**rsmH (Ribosomal RNA small subunit methyltransferase H) in Streptococcus pneumoniae**

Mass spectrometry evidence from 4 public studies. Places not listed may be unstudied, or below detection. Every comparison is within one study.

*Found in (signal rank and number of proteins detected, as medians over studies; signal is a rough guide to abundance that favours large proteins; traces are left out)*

cultured cells | no. 590 of 1100 (4 studies, 490 to 730)

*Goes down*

RPMI with galactose vs serum — cultures of Streptococcus pneumoniae strain 180-15 — 2.1x (n=6)
RPMI with galactose vs serum — cultures of Streptococcus pneumoniae strain 180-2 — 2.6x (n=6)